Title: SLC5A12 (Solute carrier family 5 member 12) in Sus scrofa [F1SFZ7]

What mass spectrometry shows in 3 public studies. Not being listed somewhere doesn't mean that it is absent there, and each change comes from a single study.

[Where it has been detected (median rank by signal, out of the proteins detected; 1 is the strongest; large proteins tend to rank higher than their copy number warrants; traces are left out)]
* kidney; no. 450 of 3300 (1 study)
* glomerulus; no. 630 of 1400 (1 study)
* ileum; no. 2300 of 3300 (1 study)